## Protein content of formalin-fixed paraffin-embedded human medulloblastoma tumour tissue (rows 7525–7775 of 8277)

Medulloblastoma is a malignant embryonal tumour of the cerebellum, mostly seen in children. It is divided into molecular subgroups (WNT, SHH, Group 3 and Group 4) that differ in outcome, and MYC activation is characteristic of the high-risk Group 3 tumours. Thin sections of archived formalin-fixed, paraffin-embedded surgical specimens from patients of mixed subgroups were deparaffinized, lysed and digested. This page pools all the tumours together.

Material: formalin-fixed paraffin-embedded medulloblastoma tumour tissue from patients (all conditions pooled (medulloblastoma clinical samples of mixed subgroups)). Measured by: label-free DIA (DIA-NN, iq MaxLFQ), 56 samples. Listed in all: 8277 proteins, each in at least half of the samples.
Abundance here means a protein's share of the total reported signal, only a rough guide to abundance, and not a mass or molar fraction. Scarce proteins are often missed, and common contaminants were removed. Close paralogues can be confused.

gene name	accession	protein name	amount (ppm)
NCOA3	Q9Y6Q9	Nuclear receptor coactivator 3	5.4
PLCXD2	Q0VAA5	PI-PLC X domain-containing protein 2	5.4
PLVAP	Q9BX97	Plasmalemma vesicle-associated protein	5.4
CSRNP3	Q8WYN3	Cysteine/serine-rich nuclear protein 3	5.4
B4GALT3	O60512	Beta-1,4-galactosyltransferase 3	5.3
NAV2	Q8IVL1	Neuron navigator 2	5.3
ANGPT2	O15123	Angiopoietin-2	5.3
USP33	Q8TEY7	Ubiquitin carboxyl-terminal hydrolase 33	5.3
SLC4A8	Q2Y0W8	Electroneutral sodium bicarbonate exchanger 1	5.3
DYNC2I1	Q8WVS4	Cytoplasmic dynein 2 intermediate chain 1	5.3
SERPINB8	P50452	Serpin B8	5.3
ASB6	Q9NWX5	Ankyrin repeat and SOCS box protein 6	5.3
SHKBP1	Q8TBC3	SH3KBP1-binding protein 1	5.3
SPHK1	Q9NYA1	Sphingosine kinase 1	5.3
SARDH	Q9UL12	Sarcosine dehydrogenase, mitochondrial	5.3
PHKA1	P46020	Phosphorylase b kinase regulatory subunit alpha, skeletal muscle isoform	5.3
FAM200C	Q8IZ13	Protein FAM200C	5.3
GAS2L1	Q99501	GAS2-like protein 1	5.3
RUNDC1	Q96C34	RUN domain-containing protein 1	5.3
CLEC16A	Q2KHT3	Protein CLEC16A	5.3
IRAG1	Q9Y6F6	Inositol 1,4,5-triphosphate receptor associated 1	5.3
CTSH	P09668	Pro-cathepsin H	5.3
AHSP	Q9NZD4	Alpha-hemoglobin-stabilizing protein	5.3
NOL4L	Q96MY1	Nucleolar protein 4-like	5.3
NAA16	Q6N069	N-alpha-acetyltransferase 16, NatA auxiliary subunit	5.3
MTERF1	Q99551	Transcription termination factor 1, mitochondrial	5.2
SATB1	Q01826	DNA-binding protein SATB1	5.2
APOBEC3F	Q8IUX4	DNA dC->dU-editing enzyme APOBEC-3F	5.2
CENPU	Q71F23	Centromere protein U	5.2
SERGEF	Q9UGK8	Secretion-regulating guanine nucleotide exchange factor	5.2
EPHA4	P54764	Ephrin type-A receptor 4	5.2
PTOV1	Q86YD1	Prostate tumor-overexpressed gene 1 protein	5.2
CCNB2	O95067	G2/mitotic-specific cyclin-B2	5.2
RSL24D1	Q9UHA3	Probable ribosome biogenesis protein RLP24	5.2
SLC6A9	P48067	Sodium- and chloride-dependent glycine transporter 1	5.2
DNAJC12	Q9UKB3	DnaJ homolog subfamily C member 12	5.2
SHANK1	Q9Y566	SH3 and multiple ankyrin repeat domains protein 1	5.2
HBM	Q6B0K9	Hemoglobin subunit mu	5.2
CYP2U1	Q7Z449	Cytochrome P450 2U1	5.2
ELK1	P19419	ETS domain-containing protein Elk-1	5.1
ZNF32	P17041	Zinc finger protein 32	5.1
PCDHB16	Q9NRJ7	Protocadherin beta-16	5.1
CPTP	Q5TA50	Ceramide-1-phosphate transfer protein	5.1
PADI4	Q9UM07	Protein-arginine deiminase type-4	5.1
EHHADH	Q08426	Peroxisomal bifunctional enzyme	5.1
RPL26L1	Q9UNX3	Ribosomal protein uL24-like	5.1
THRA	P10827	Thyroid hormone receptor alpha	5.1
ZBTB46	Q86UZ6	Zinc finger and BTB domain-containing protein 46	5.1
RFXANK	O14593	DNA-binding protein RFXANK	5.1
KCND3	Q9UK17	A-type voltage-gated potassium channel KCND3	5.1
OSCP1	Q8WVF1	Protein OSCP1	5.1
FANCD2	Q9BXW9	Fanconi anemia group D2 protein	5.1
BIN3	Q9NQY0	Bridging integrator 3	5.1
MCUR1	Q96AQ8	Mitochondrial calcium uniporter regulator 1	5.1
FAIM	Q9NVQ4	Fas apoptotic inhibitory molecule 1	5.1
BARGIN/SH3BP1	Q6ZT62	Bargin	5.1
ZSCAN25	Q6NSZ9	Zinc finger and SCAN domain-containing protein 25	5.1
BUB1B	O60566	Mitotic checkpoint serine/threonine-protein kinase BUB1 beta	5.1
MLF1	P58340	Myeloid leukemia factor 1	5.1
PAQR4	Q8N4S7	Progestin and adipoQ receptor family member 4	5.1
SYNGAP1	Q96PV0	Ras/Rap GTPase-activating protein SynGAP	5.1
DDX25	Q9UHL0	ATP-dependent RNA helicase DDX25	5.1
NFKBIL1	Q9UBC1	NF-kappa-B inhibitor-like protein 1	5.1
ZNF185	O15231	Zinc finger protein 185	5.1
GON4L	Q3T8J9	GON-4-like protein	5.1
STAT6	P42226	Signal transducer and activator of transcription 6	5.1
FSAF1	Q8NDD1	40S small subunit processome assembly factor 1	5
ZBED4	O75132	Zinc finger BED domain-containing protein 4	5
TBC1D12	O60347	TBC1 domain family member 12	5
DPH6	Q7L8W6	Diphthine--ammonia ligase	5
HYPK	Q9NX55	Huntingtin-interacting protein K	5
BAHCC1	Q9P281	BAH and coiled-coil domain-containing protein 1	5
UBN1	Q9NPG3	Ubinuclein-1	5
KAZN	Q674X7	Kazrin	5
TNFAIP2	Q03169	Tumor necrosis factor alpha-induced protein 2	5
TWNK	Q96RR1	Twinkle mtDNA helicase	5
FAM193A	P78312	Protein FAM193A	5
ZNF580	Q9UK33	Zinc finger protein 580	5
KATNIP	O60303	Katanin-interacting protein	5
ZSCAN31	Q96LW9	Zinc finger and SCAN domain-containing protein 31	5
NOM1	Q5C9Z4	Nucleolar MIF4G domain-containing protein 1	5
ADAM15	Q13444	Disintegrin and metalloproteinase domain-containing protein 15	5
BCKDHB	P21953	2-oxoisovalerate dehydrogenase subunit beta, mitochondrial	5
REEP2	Q9BRK0	Receptor expression-enhancing protein 2	5
SMPDL3A	Q92484	Cyclic GMP-AMP phosphodiesterase SMPDL3A	5
NTN1	O95631	Netrin-1	5
PROX1	Q92786	Prospero homeobox protein 1	5
PLEKHJ1	Q9NW61	Pleckstrin homology domain-containing family J member 1	5
INIP	Q9NRY2	SOSS complex subunit C	5
ZBED5	Q49AG3	Zinc finger BED domain-containing protein 5	5
DTD2	Q96FN9	D-aminoacyl-tRNA deacylase 2	4.9
MYO1G	B0I1T2	Unconventional myosin-Ig	4.9
FBXW2	Q9UKT8	F-box/WD repeat-containing protein 2	4.9
SNRNP48	Q6IEG0	U11/U12 small nuclear ribonucleoprotein 48 kDa protein	4.9
SRFBP1	Q8NEF9	Serum response factor-binding protein 1	4.9
CLIC2	O15247	Chloride intracellular channel protein 2	4.9
ZNF688	P0C7X2	Zinc finger protein 688	4.9
RLIM	Q9NVW2	E3 ubiquitin-protein ligase RLIM	4.9
RASL12	Q9NYN1	Ras-like protein family member 12	4.9
ABHD13	Q7L211	Protein ABHD13	4.9
STK35	Q8TDR2	Serine/threonine-protein kinase 35	4.9
PEAR1	Q5VY43	Platelet endothelial aggregation receptor 1	4.9
PLEKHA7	Q6IQ23	Pleckstrin homology domain-containing family A member 7	4.9
DNAJC1	Q96KC8	DnaJ homolog subfamily C member 1	4.9
SLC30A5	Q8TAD4	Proton-coupled zinc antiporter SLC30A5	4.9
PLXNA4	Q9HCM2	Plexin-A4	4.8
SLC26A11	Q86WA9	Sodium-independent sulfate anion transporter	4.8
ZBTB26	Q9HCK0	Zinc finger and BTB domain-containing protein 26	4.8
UBE2J1	Q9Y385	Ubiquitin-conjugating enzyme E2 J1	4.8
MALT1	Q9UDY8	Mucosa-associated lymphoid tissue lymphoma translocation protein 1	4.8
ERO1B	Q86YB8	ERO1-like protein beta	4.8
MAP7D2	Q96T17	MAP7 domain-containing protein 2	4.8
CRY1/CRY2	Q16526	Cryptochrome-1	4.8
SCN2B	O60939	Sodium channel regulatory subunit beta-2	4.8
CDC20	Q12834	Cell division cycle protein 20 homolog	4.8
CDH22	Q9UJ99	Cadherin-22	4.8
B4GALT1	P15291	Beta-1,4-galactosyltransferase 1	4.8
CPNE5	Q9HCH3	Copine-5	4.7
HAUS7	Q99871	HAUS augmin-like complex subunit 7	4.7
ABCG1	P45844	ATP-binding cassette sub-family G member 1	4.7
ZNG1B/ZNG1A	Q8IUF1	Zinc-regulated GTPase metalloprotein activator 1B	4.7
ZNF84	P51523	Zinc finger protein 84	4.7
TRABD	Q9H4I3	TraB domain-containing protein	4.7
TFPT	P0C1Z6	TCF3 fusion partner	4.7
RPS6KA4	O75676	Ribosomal protein S6 kinase alpha-4	4.7
FBXW5	Q969U6	F-box/WD repeat-containing protein 5	4.7
MED9	Q9NWA0	Mediator of RNA polymerase II transcription subunit 9	4.7
FAM241A	Q8N8J7	Uncharacterized protein FAM241A	4.7
LRRTM2	O43300	Leucine-rich repeat transmembrane neuronal protein 2	4.7
RMI2	Q96E14	RecQ-mediated genome instability protein 2	4.7
GAPDHS	O14556	Glyceraldehyde-3-phosphate dehydrogenase, testis-specific	4.7
NXT1	Q9UKK6	NTF2-related export protein 1	4.7
CDH15	P55291	Cadherin-15	4.7
HOOK1	Q9UJC3	Protein Hook homolog 1	4.7
N4BP2	Q86UW6	NEDD4-binding protein 2	4.7
BMERB1	Q96MC5	bMERB domain-containing protein 1	4.7
SLC16A3	O15427	Monocarboxylate transporter 4	4.7
FAM89A	Q96GI7	Protein FAM89A	4.7
EFCAB7	A8K855	EF-hand calcium-binding domain-containing protein 7	4.7
LHFPL2	Q6ZUX7	LHFPL tetraspan subfamily member 2 protein	4.7
FZD2	Q14332	Frizzled-2	4.7
FHIP2B	Q86V87	FHF complex subunit HOOK-interacting protein 2B	4.7
RIMOC1	A6NDU8	RAB7A-interacting MON1-CCZ1 complex subunit 1	4.7
LYRM9	A8MSI8	LYR motif-containing protein 9	4.7
NRBF2	Q96F24	Nuclear receptor-binding factor 2	4.7
ANKRD54	Q6NXT1	Ankyrin repeat domain-containing protein 54	4.7
CASZ1	Q86V15	Zinc finger protein castor homolog 1	4.7
ZNF853	P0CG23	Zinc finger protein 853	4.6
MRPL30	Q8TCC3	Large ribosomal subunit protein uL30m	4.6
EPHB1	P54762	Ephrin type-B receptor 1	4.6
NOL12	Q9UGY1	Nucleolar protein 12	4.6
VANGL1	Q8TAA9	Vang-like protein 1	4.6
TPCN1	Q9ULQ1	Two pore channel protein 1	4.6
STX2	P32856	Syntaxin-2	4.6
FZD3	Q9NPG1	Frizzled-3	4.6
FEM1A	Q9BSK4	Protein fem-1 homolog A	4.6
R3HCC1L	Q7Z5L2	Coiled-coil domain-containing protein R3HCC1L	4.6
PTPRM	P28827	Receptor-type tyrosine-protein phosphatase mu	4.6
TMTC2	Q8N394	Protein O-mannosyl-transferase TMTC2	4.6
FGD5	Q6ZNL6	FYVE, RhoGEF and PH domain-containing protein 5	4.6
PSMC3IP	Q9P2W1	Homologous-pairing protein 2 homolog	4.6
APBB1IP	Q7Z5R6	Amyloid beta A4 precursor protein-binding family B member 1-interacting protein	4.6
KIT	P10721	Mast/stem cell growth factor receptor Kit	4.6
ZNF331	Q9NQX6	Zinc finger protein 331	4.6
MAPK8IP1	Q9UQF2	C-Jun-amino-terminal kinase-interacting protein 1	4.6
NEPRO	Q6NW34	Nucleolus and neural progenitor protein	4.5
TOMM40L	Q969M1	Mitochondrial import receptor subunit TOM40B	4.5
RECQL4	O94761	ATP-dependent DNA helicase Q4	4.5
ITGA11	Q9UKX5	Integrin alpha-11	4.5
LBP	P18428	Lipopolysaccharide-binding protein	4.5
POLK	Q9UBT6	DNA polymerase kappa	4.5
MST1	P26927	Hepatocyte growth factor-like protein	4.5
SECISBP2	Q96T21	Selenocysteine insertion sequence-binding protein 2	4.5
SNX11	Q9Y5W9	Sorting nexin-11	4.5
TMEM17	Q86X19	Transmembrane protein 17	4.5
ASAP3	Q8TDY4	Arf-GAP with SH3 domain, ANK repeat and PH domain-containing protein 3	4.5
FBH1	Q8NFZ0	F-box DNA helicase 1	4.5
ARHGAP44	Q17R89	Rho GTPase-activating protein 44	4.5
PCGF1	Q9BSM1	Polycomb group RING finger protein 1	4.5
TRADD	Q15628	Tumor necrosis factor receptor type 1-associated DEATH domain protein	4.5
PPP1R37	O75864	Protein phosphatase 1 regulatory subunit 37	4.5
FGFR1	P11362	Fibroblast growth factor receptor 1	4.5
POLR3GL	Q9BT43	DNA-directed RNA polymerase III subunit RPC7-like	4.5
DDR2	Q16832	Discoidin domain-containing receptor 2	4.5
CA11	O75493	Carbonic anhydrase-related protein 11	4.5
MAPDA	Q6DHV7	N6-Methyl-AMP deaminase	4.5
SS18L1	O75177	Calcium-responsive transactivator	4.4
RHBDF1	Q96CC6	Inactive rhomboid protein 1	4.4
ZNF737	O75373	Zinc finger protein 737	4.4
SLU7	O95391	Pre-mRNA-splicing factor SLU7	4.4
PHLPP1	O60346	PH domain leucine-rich repeat-containing protein phosphatase 1	4.4
MTRF1	O75570	Peptide chain release factor 1, mitochondrial	4.4
PEX26	Q7Z412	Peroxisome assembly protein 26	4.4
EMILIN2	Q9BXX0	EMILIN-2	4.4
ZNF816	Q0VGE8	Zinc finger protein 816	4.4
DOCK2	Q92608	Dedicator of cytokinesis protein 2	4.4
BRINP1	O60477	BMP/retinoic acid-inducible neural-specific protein 1	4.4
CD36	P16671	Platelet glycoprotein 4	4.4
MGRN1	O60291	E3 ubiquitin-protein ligase MGRN1	4.4
NAA40	Q86UY6	N-alpha-acetyltransferase 40	4.4
AMACR	Q9UHK6	Alpha-methylacyl-CoA racemase	4.4
GSTCD	Q8NEC7	Glutathione S-transferase C-terminal domain-containing protein	4.4
HCK	P08631	Tyrosine-protein kinase HCK	4.4
COX16	Q9P0S2	Cytochrome c oxidase assembly protein COX16 homolog, mitochondrial	4.4
SENP6	Q9GZR1	Sentrin-specific protease 6	4.4
EIF4EBP2	Q13542	Eukaryotic translation initiation factor 4E-binding protein 2	4.4
ABCA8	O94911	ABC-type organic anion transporter ABCA8	4.4
GPN1	Q9HCN4	GPN-loop GTPase 1	4.3
ENTPD5	O75356	Nucleoside diphosphate phosphatase ENTPD5	4.3
CNNM4	Q6P4Q7	Metal transporter CNNM4	4.3
MYO16	Q9Y6X6	Unconventional myosin-XVI	4.3
TSTD1	Q8NFU3	Thiosulfate:glutathione sulfurtransferase	4.3
RFTN2	Q52LD8	Raftlin-2	4.3
CCDC12	Q8WUD4	Coiled-coil domain-containing protein 12	4.3
ZNF652	Q9Y2D9	Zinc finger protein 652	4.3
NDUFA11	Q86Y39	NADH dehydrogenase [ubiquinone] 1 alpha subcomplex subunit 11	4.3
C1orf50	Q9BV19	Uncharacterized protein C1orf50	4.3
ZNF184	Q99676	Zinc finger protein 184	4.3
RIOK2	Q9BVS4	Serine/threonine-protein kinase RIO2	4.3
AJM1	C9J069	Apical junction component 1 homolog	4.3
FAM107A	O95990	Actin-associated protein FAM107A	4.3
PAQR9	Q6ZVX9	Membrane progestin receptor epsilon	4.3
SNCG	O76070	Gamma-synuclein	4.3
MRC1	P22897	Macrophage mannose receptor 1	4.2
REV3L	O60673	DNA polymerase zeta catalytic subunit	4.2
COL2A1	P02458	Collagen alpha-1(II) chain	4.2
PCLAF	Q15004	PCNA-associated factor	4.2
FADD	Q13158	FAS-associated death domain protein	4.2
SLC29A1	Q99808	Equilibrative nucleoside transporter 1	4.2
HLA-E	P13747	HLA class I histocompatibility antigen, alpha chain E	4.2
R3HDM1	Q15032	R3H domain-containing protein 1	4.2
PPP2R1B	P30154	Serine/threonine-protein phosphatase 2A 65 kDa regulatory subunit A beta isoform	4.2
TMEM63C	Q9P1W3	Osmosensitive cation channel TMEM63C	4.2
TRIM56	Q9BRZ2	E3 ubiquitin-protein ligase TRIM56	4.2
HAUS3	Q68CZ6	HAUS augmin-like complex subunit 3	4.2
RGP1	Q92546	RAB6A-GEF complex partner protein 2	4.2
SALL2	Q9Y467	Sal-like protein 2	4.2
ZKSCAN2	Q63HK3	Zinc finger protein with KRAB and SCAN domains 2	4.2
TMEM168	Q9H0V1	Transmembrane protein 168	4.2
ZNF623	O75123	Zinc finger protein 623	4.2
CHTF8	P0CG13	Chromosome transmission fidelity protein 8 homolog	4.2
TSC22D2	O75157	TSC22 domain family protein 2	4.2
IQCB1	Q15051	IQ calmodulin-binding motif-containing protein 1	4.2
NRIP2	Q9BQI9	Nuclear receptor-interacting protein 2	4.2
LPCAT4	Q643R3	Lysophospholipid acyltransferase LPCAT4	4.1
GTPBP8	Q8N3Z3	GTP-binding protein 8	4.1
PHF20	Q9BVI0	PHD finger protein 20	4.1
TNK2	Q07912	Activated CDC42 kinase 1	4.1
ADSS1	Q8N142	Adenylosuccinate synthetase isozyme 1	4.1
CACNB1	Q02641	Voltage-dependent L-type calcium channel subunit beta-1	4.1
ATXN1	P54253	Ataxin-1	4.1